Title: Mus musculus Dnmt3l (DNA (cytosine-5)-methyltransferase 3-like)

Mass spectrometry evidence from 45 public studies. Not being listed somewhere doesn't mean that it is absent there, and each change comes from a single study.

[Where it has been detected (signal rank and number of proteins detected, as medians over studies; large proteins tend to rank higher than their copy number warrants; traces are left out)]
- CGR8 cells  rank 660 of 6000 (1 study)
- gastruloids  rank 720 of 5000 (1 study)
- embryonic stem cells  rank 810 of 4900 (24 studies, middle half 620 to 1300)
- MII oocytes  rank 1700 of 5200 (2 studies)
- late 1-cell embryo  rank 1900 of 5200 (2 studies, 1800 to 2000)
- pluripotent stem cells  rank 2400 of 7000 (1 study)
- oocytes  rank 2300 of 3800 (2 studies, 2200 to 2300)
- blastocyst  rank 2600 of 4400 (3 studies, 480 to 3200)
- retinal progenitor cells  rank 3200 of 4700 (1 study)

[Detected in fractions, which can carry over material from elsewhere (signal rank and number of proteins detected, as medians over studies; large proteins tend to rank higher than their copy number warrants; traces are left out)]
- embryonic stem cells, mitotic chromosomes  rank 180 of 3100 (1 study)
- stem cells, chromatin  rank 330 of 4300 (1 study)
- embryonic stem cells, nucleus  rank 390 of 4900 (2 studies, 320 to 460)
- embryonic stem cells, chromatin  rank 340 of 3400 (6 studies, 10 to 820)
- early differentiated embryonic stem cells, chromatin  rank 610 of 4200 (1 study)
- pluripotent stem cells, chromatin  rank 1100 of 5600 (1 study)

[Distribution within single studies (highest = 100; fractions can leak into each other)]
- MII oocytes 100, late 1-cell embryo 79, blastocyst 49

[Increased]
- 6 h of epiblast-like cell induction vs untreated, in mouse embryonic stem cells (E14TG2a) differentiated towards epiblast-like cells: 7.4x (n=4)
- 24 h of epiblast-like cell induction vs untreated, in mouse embryonic stem cells (E14TG2a) differentiated towards epiblast-like cells: 130x (n=4)
- 48 h of epiblast-like cell induction vs untreated, in mouse embryonic stem cells (E14TG2a) differentiated towards epiblast-like cells: 160x (n=4)
- 72 h of epiblast-like cell induction vs untreated, in mouse embryonic stem cells (E14TG2a) differentiated towards epiblast-like cells: 51x (n=4)
- serum/LIF steady state vs 2iL ground state, in mouse E14Tg2a embryonic stem cells: 31x (n=3)
- epiblast-like stem cells (72 h) vs 2iL ground state, in mouse E14Tg2a embryonic stem cells: 57x (n=3)
- 2iL to serum/LIF for 1 day vs 2iL, in mouse E14Tg2a embryonic stem cells: 72x (n=3)
- 2iL to serum/LIF for 3 days vs 2iL, in mouse E14Tg2a embryonic stem cells: 85x (n=3); this study has 5 more such comparisons
- XO vs XX wild type, in female 1.8 XX mouse embryonic stem cells: 2x (n=6)
- 48 h vs 0 h, in mouse embryonic stem cell-derived gastruloids: 1.6x (n=3)
- Mettl9 knockout vs wild type, in neural stem cells differentiated in culture from mouse E14 embryonic stem cells: 7.2x (n=3)
- early diplotene vs late pachytene spermatocytes, in sorted male germ cells from mouse testis: quantified only in Early diplotene (n=3)

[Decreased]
- FOXO inhibitor vs none, both under mTOR inhibitor for 2 days, in single pre-implantation mouse embryos: 1.7x (n=5)
- FOXO inhibitor vs none, both under mTOR inhibitor for 5 days, in single pre-implantation mouse embryos: 1.8x (n=4)
- CPT1 inhibitor vs none, both under mTOR inhibitor for 5 days, in single pre-implantation mouse embryos: 2.2x (n=4)
- FOXO inhibitor vs none, both with L-carnitine under mTOR inhibitor for 2 days, in single pre-implantation mouse embryos: 2x (n=4)
- FOXO inhibitor vs none, both with L-carnitine under mTOR inhibitor for 5 days, in single pre-implantation mouse embryos: 1.9x (n=5)
- untreated culture for 12 h vs 0 h, in cultured early preimplantation embryos of mice: 2.3x (n=2)
- 2i + LIF medium vs serum + LIF medium, in chromatin purified by SPACE from 46C mouse embryonic stem cells: 22x (n=2)
- 2i + LIF medium vs serum + LIF medium, in 46C mouse embryonic stem cells: 7.3x (n=2)
- 72 h vs 0 h, in mouse embryonic stem cell-derived gastruloids: 1.6x (n=3)
- 96 h vs 0 h, in mouse embryonic stem cell-derived gastruloids: 4x (n=3)
- 120 h vs 0 h, in mouse embryonic stem cell-derived gastruloids: 8.6x (n=3)
- late 2-cell embryo vs late 1-cell embryo, in mouse oocytes and preimplantation embryos: quantified only in late 1-cell (n=3)

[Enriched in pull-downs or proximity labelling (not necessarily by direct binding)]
- Uhrf1-FLAG pull-down vs untagged control, in anti-FLAG pull-downs from DKO_0 mouse embryonic stem cells lacking Dnmt3a/3b after Dnmt1 knockdown reversal: quantified only in Uhrf1-FLAG (n=3)
- wild-type Morc3-3xFLAG rescue pull-down vs untagged control pull-down, in anti-FLAG pull-downs from crosslinked chromatin of mouse embryonic stem cells: quantified only in Morc3 wt rescue (n=3)
- TET1 pull-down from wild-type cells vs Tet1 knockout cells, in anti-TET1 ChIP-MS pull-downs from mouse embryonic stem cells grown in serum plus LIF: 5.5x (n=3)
- tagged Ago2 pull-down vs untagged control, in anti-FLAG immunoprecipitates from mouse embryonic stem cells: quantified only in Ago2 bait (n=3)
- anti-ESRRB IP vs control antibody IP, asynchronous cells, in control-antibody and anti-ESRRB chromatin immunoprecipitates from crosslinked mouse E14 embryonic stem cells: 5.7x (n=3)

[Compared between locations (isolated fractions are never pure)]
- BFP-positive vs reporter-negative cells, in FACS-sorted cells from mouse embryonic stem cell-derived gastruloids: 36x higher (n=3)

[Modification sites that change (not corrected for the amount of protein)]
- S48 phosphorylation (Q9CWR8): 72 h of epiblast-like cell induction vs untreated, in mouse embryonic stem cells (E14TG2a) differentiated towards epiblast-like cells: quantified only in 72 h (n=4)
- S61 phosphorylation (Q9CWR8): 24 h of epiblast-like cell induction vs untreated, in mouse embryonic stem cells (E14TG2a) differentiated towards epiblast-like cells: 55x higher (n=4)
- S61 phosphorylation (Q9CWR8): 72 h of epiblast-like cell induction vs untreated, in mouse embryonic stem cells (E14TG2a) differentiated towards epiblast-like cells: 29x higher (n=4)
- S63 phosphorylation (UID93024): 1 Gy X-rays vs unirradiated, 4 h after irradiation, in mouse IB10 embryonic stem cells: 1.5x higher (n=6)
- S64 phosphorylation (Q9CWR8): 24 h of epiblast-like cell induction vs untreated, in mouse embryonic stem cells (E14TG2a) differentiated towards epiblast-like cells: 32x higher (n=4)
- S64 phosphorylation (Q9CWR8): 72 h of epiblast-like cell induction vs untreated, in mouse embryonic stem cells (E14TG2a) differentiated towards epiblast-like cells: 34x higher (n=4)